**Cholinephosphotransferase 1 (CHPT1), Homo sapiens [Q8WUD6]**

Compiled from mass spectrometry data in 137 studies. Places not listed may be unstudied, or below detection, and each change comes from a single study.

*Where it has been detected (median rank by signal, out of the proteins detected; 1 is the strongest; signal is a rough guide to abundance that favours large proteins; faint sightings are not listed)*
prostate cancer cells  no. 1400 of 9600 (1 study)
LNCaP AI cells  no. 2000 of 6700 (1 study)
LNCaP cells  no. 2000 of 6600 (3 studies, 1700 to 3900)
NUGC-4 cells  no. 1400 of 2300 (1 study)
jejunal enterocytes  no. 2700 of 6200 (1 study)
sperm  no. 2400 of 5000 (4 studies, 1500 to 2900)
HepG2 cells  no. 3000 of 7400 (10 studies, middle half 2100 to 3900)
hepatocytes  no. 2500 of 5100 (3 studies, 2200 to 2600)
iPSC-derived astrocytes  no. 2900 of 6800 (2 studies, 1300 to 4500)
heart  no. 2300 of 4300 (2 studies, 2300 to 2400)
hepatocyte spheroids  no. 2100 of 3700 (1 study)
SW1463 cells  no. 3300 of 8600 (1 study)
HAP1 cells  no. 3100 of 7100 (7 studies, 1700 to 4600)
22Rv1 cells  no. 2900 of 6000 (2 studies, 2800 to 3000)
thoracic aorta  no. 3200 of 6800 (1 study)
intestinal organoid monolayers (Homo sapiens with microbial community)  no. 3100 of 6300 (1 study)
primary hepatocytes  no. 2900 of 5400 (2 studies, 1800 to 4000)
articular chondrocytes  no. 3500 of 7200 (1 study)
jejunal mucosa  no. 3400 of 6400 (1 study)
gingival fibroblasts (Homo sapiens with Human alphaherpesvirus 1)  no. 3100 of 5200 (1 study)
K562 cells  no. 3700 of 7100 (8 studies, middle half 3400 to 4000)
MCF-7 cells  no. 3600 of 6700 (4 studies, 3100 to 3900)
VL-17A cells  no. 3500 of 6100 (1 study)
MIA PaCa-2 cells  no. 4100 of 8600 (1 study)
colorectal adenoma  no. 3400 of 5200 (2 studies, 3300 to 3400)
jejunal enteroids  no. 3800 of 6700 (1 study)
blood neutrophils  no. 3400 of 5000 (1 study)
MCF10A cells  no. 4000 of 6800 (2 studies, 3000 to 4900)
Huh7 cells  no. 4700 of 9000 (4 studies, 3200 to 6000)
MEG-01 cells  no. 4200 of 7400 (1 study)
embryonic stem cells  no. 4200 of 7200 (1 study)
liver  no. 3800 of 6000 (5 studies, 2400 to 4300)
heart left ventricle  no. 4100 of 6800 (2 studies, 3100 to 5100)
T-REx-293 cells  no. 4700 of 8900 (1 study)
DU145 cells  no. 3900 of 6200 (2 studies, 3600 to 4300)
MD55A3 cells  no. 4400 of 7700 (1 study)
K029A cells  no. 4100 of 6600 (1 study)
HEK293 cells  no. 4400 of 7500 (7 studies, 3500 to 6200)
HL-60 cells  no. 4100 of 5900 (1 study)
glioblastoma  no. 4900 of 8300 (2 studies, 3600 to 6100)
A375 cells  no. 4800 of 8000 (2 studies, 4000 to 5600)
HEK293T cells  no. 4900 of 7800 (6 studies, 2500 to 6200)
aortic endothelial cells  no. 5100 of 8600 (1 study)
hepatic stellate cells  no. 4500 of 6400 (1 study)
A549 cells  no. 4900 of 7700 (2 studies, 4300 to 5500)
SK-MEL-28 cells  no. 5900 of 11000 (1 study)
HEK293 Flp-In cells  no. 5200 of 8400 (1 study)
PANC-1 cells  no. 5300 of 8400 (1 study)
CD4+ T cells  no. 5100 of 7700 (1 study)
Flp-In 293 cells  no. 5100 of 7700 (1 study)
blood outgrowth endothelial cells  no. 5400 of 8300 (1 study)
lung endothelial cells  no. 5400 of 8500 (1 study)
PSN1 cells  no. 5600 of 8900 (1 study)
kidney endothelial cells  no. 5500 of 8500 (1 study)
brain endothelial cells  no. 5500 of 8500 (1 study)
HUVEC  no. 5600 of 8500 (1 study)
liver endothelial cells  no. 5600 of 8400 (1 study)
LS180 cells  no. 6400 of 11000 (1 study)
cardiac endothelial cells  no. 5700 of 8400 (1 study)
MDA-MB-231 cells  no. 6100 of 9500 (2 studies, 5800 to 6500)
PC-3 cells  no. 6100 of 9000 (1 study)
NCI-H660 cells  no. 6400 of 9500 (1 study)

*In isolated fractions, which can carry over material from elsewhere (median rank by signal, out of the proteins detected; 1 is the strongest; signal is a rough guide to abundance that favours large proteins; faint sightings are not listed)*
A549 cells, early endosomes (Homo sapiens with Influenza A virus)  no. 1100 of 7400 (1 study)
K562 cells, mitochondria insoluble fraction  no. 790 of 2700 (1 study)
A549 cells, late endosomes (Homo sapiens with Influenza A virus)  no. 1700 of 7200 (1 study)
HEK293 cells, mitochondria  no. 1800 of 7000 (2 studies)

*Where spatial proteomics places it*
endoplasmic reticulum membrane (UniProt gives Golgi)  HEK293 cells
endoplasmic reticulum, including peroxisome (UniProt gives Golgi)  NCI-H322 cells
endoplasmic reticulum-Golgi intermediate compartment  HEK293 cells

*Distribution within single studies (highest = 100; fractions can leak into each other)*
HCC1569 cells 100, LCC2 cells 64, SK-BR-3 cells 48, MCF7 cells 48, down to HCC1187 cells 20
hepatocytes 100, Kupffer cells 30, hepatic stellate cells 23, liver sinusoidal endothelial cells 10
TANOUE cells 100, SEM cells 93, Kasumi-10 cells 82, KARPAS-45 cells 76, down to DND-41 cells 38
K562 cells 100, MOLM-16 cells 59, NOMO-1 cells 19
fractions of MDA-MB-231 cells: large extracellular vesicles 100, blebbisomes 35, motile vesicles 26, small extracellular vesicles 26

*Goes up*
riboflavin-deficient vs 1 µM riboflavin medium, 144 h — human A375 melanoma cells — 1.6-fold (n=5)
adrenocortical tumour vs normal adrenal tissue — adrenal gland tissue from children — 2.3-fold (n=32)
rosiglitazone vs solvent control — adipocytes differentiated in culture from stromal vascular fraction cells of human subcutaneous adipose tissue — 1.9-fold (n=7)
LYSET knockout vs wild type — lysosomes purified from human HEK293T cells — 4.3-fold (n=3)
14 days on 2D polystyrene vs day 0 — CD34-positive hematopoietic stem cells from mobilized peripheral blood of healthy donors, expanded in vitro — 1.7-fold (n=4)
14 days on 3D PDMS scaffolds vs day 0 — CD34-positive hematopoietic stem cells from mobilized peripheral blood of healthy donors, expanded in vitro — 1.7-fold (n=4)
venetoclax-azacitidine resistant subline vs parental — human HL-60 acute myeloid leukemia cells — 1.9-fold (n=4)
induced hepatocytes vs iPSCs, both control — induced hepatocytes differentiated from human iPSCs in culture vs human induced pluripotent stem cells — 2.1-fold (n=5)
day 7 of differentiation vs day 0 iPSCs — human Ff-I01 iPSCs differentiated into hepatocyte-like cells in 2D culture — 1.5-fold (n=3)
day 9 of differentiation vs day 0 iPSCs — human Ff-I01 iPSCs differentiated into hepatocyte-like cells in 2D culture — 1.8-fold (n=3)
day 11 of differentiation vs day 0 iPSCs — human Ff-I01 iPSCs differentiated into hepatocyte-like cells in 2D culture — 1.8-fold (n=3)
day 13 of differentiation vs day 0 iPSCs — human Ff-I01 iPSCs differentiated into hepatocyte-like cells in 2D culture — 3.5-fold (n=3); this study has 2 more such comparisons
apical-out suspension culture vs Matrigel culture, both in differentiation medium for 6 days — human jejunal enteroids derived from adult stem cells — 2.5-fold (n=4)
bicalutamide-resistant vs parental — human LNCaP prostate cancer cells grown as 3D organoids in matrix — quantified only in Bicalutamide-resistant 3D (n=4)
STARD7 shRNA knockdown vs control shRNA — human MCF7 breast cancer cells — 1.7-fold (n=3)
RMC-7977 (168 h) vs DMSO — human PANC-1 pancreatic cancer cells — 2.2-fold (n=3)
rosiglitazone vs DMSO (8 days) — in vitro differentiated human SGBS adipocytes — 1.6-fold (n=3)
2% DMSO vs N2B27 medium without DMSO — human naive pluripotent stem cells differentiated in 2D culture toward trophectoderm — 1.9-fold

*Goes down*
invasive carcinoma vs FOXJ1-negative epithelium — laser-microdissected epithelial cells from human fallopian tube lesions and high-grade serous carcinoma — 3.2-fold (n=6)
AOX expression in COX6B1 knockout vs COX6B1 knockout — human HEK293 cells — 1.7-fold (n=3)
diclofenac plus interleukin-6 vs interleukin-6 alone — human HepG2 hepatoma cells — 1.9-fold (n=3)
diclofenac vs DMSO vehicle — human HepG2 hepatoma cells — 1.6-fold (n=3)
serum starvation (0.01% FBS, 1 day) vs complete medium — proliferative early-passage human IMR90 lung fibroblasts — 2.3-fold (n=3)
Ngn2-induced neurons (18 days) vs hiPSCs — human hiPSC-derived Ngn2-induced neurons vs human hiPSCs — 2.1-fold (n=2)
iPSC 201B7 vs parental dermal fibroblasts — human induced pluripotent stem cells 201B7 vs human dermal fibroblasts HDF1388 in culture — 1.5-fold (n=3)
day 7 of neuronal differentiation vs undifferentiated iPSCs — human KOLF2.1J iPSCs differentiated into neurons in culture — 3.7-fold (n=5)
day 10 of neuronal differentiation vs undifferentiated iPSCs — human KOLF2.1J iPSCs differentiated into neurons in culture — 8.2-fold (n=5)
day 14 of neuronal differentiation vs undifferentiated iPSCs — human KOLF2.1J iPSCs differentiated into neurons in culture — 7.3-fold (n=5)
day 21 of neuronal differentiation vs undifferentiated iPSCs — human KOLF2.1J iPSCs differentiated into neurons in culture — 6.9-fold (n=5)
chronic BRAF-inhibitor resistant vs parental, both DMSO-treated — human K029A melanoma cells — 1.7-fold (n=3)
100 nM CG-428 (2 h) vs DMSO — human KM-12 colorectal cancer cells — 1.6-fold (n=3)
long-term estrogen-deprived (LTED) vs parental, both serum-starved and unstimulated — human MCF7 breast cancer cells — 2.7-fold (n=3)
long-term estrogen-deprived (LTED) cells in their own estrogen-free medium vs parental cells in normal medium — human MCF7 breast cancer cells — quantified only in parental (n=3)
compound T (48 h) vs DMSO — human PC3 cells — 1.8-fold (n=3)
10 µM TBBPA vs DMSO (8 days) — in vitro differentiated human SGBS adipocytes — 6.9-fold (n=4)
differentiation for 10 days vs undifferentiated, wild type — human SH-SY5Y neuroblastoma cells — 1.6-fold (n=3)
temozolomide for 6 days vs untreated — human U251 glioblastoma cells under continuous temozolomide treatment — 3-fold (n=5)
100 mM ethanol for 48 h vs untreated — human VL-17A cells (HepG2 derivative overexpressing alcohol dehydrogenase and CYP2E1) — 2.1-fold (n=5)

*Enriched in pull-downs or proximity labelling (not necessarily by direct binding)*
NDUFA9 pull-down vs mitochondrial-targeted control, empty vector, DMSO — streptavidin pull-downs of mitochondrial fractions from human cultured cells expressing TurboID (BF) fusions — 2.7-fold (n=3)
SLC6A8 wild-type pull-down vs GFP alone — Strep-Tactin pull-downs from human HEK293 Jump-In cells expressing Strep-HA tagged bait — quantified only in SLC6A8 WT (n=2)
ER-tag anti-HA IP vs control-tag IP — human HEK293T cells expressing EMC3-mScarlet epitope-tag constructs — quantified only in ER IP (n=3)
wild-type envelope pull-down vs control pull-down — anti-FLAG pull-downs from human Huh7 cells expressing FLAG-tagged dengue virus envelope protein — quantified only in Huh7 WT E (n=3)
E273T envelope pull-down vs control pull-down — anti-FLAG pull-downs from human Huh7 cells expressing FLAG-tagged dengue virus envelope protein — quantified only in Huh7 E273T (n=3)
673A-MA probe pull-down vs DMSO no-probe control — streptavidin pull-downs from human cells with doxycycline-induced NRAS Q61R expression after 14 days of senescence induction — 7.5-fold (n=4)

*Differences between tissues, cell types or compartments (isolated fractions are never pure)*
late vs early endosomes, infected without amphotericin B — Homo sapiens A549 cells — 1.7-fold lower (n=3)
membrane/organelle fraction vs cytosol, resting cells — Homo sapiens CD4+ T cells — 3.3-fold higher (n=3)
hepatic stellate cells vs hepatocytes — Homo sapiens — 4.1-fold lower (n=3)
HepG2 cells vs PH5CH hepatocytes — Homo sapiens — 12-fold higher (n=3)
liver sinusoidal endothelial cells vs hepatocytes — Homo sapiens — 10-fold lower (n=3)
ductal organoids vs exocrine tissue — Homo sapiens — quantified only in Ductal organoids (n=2)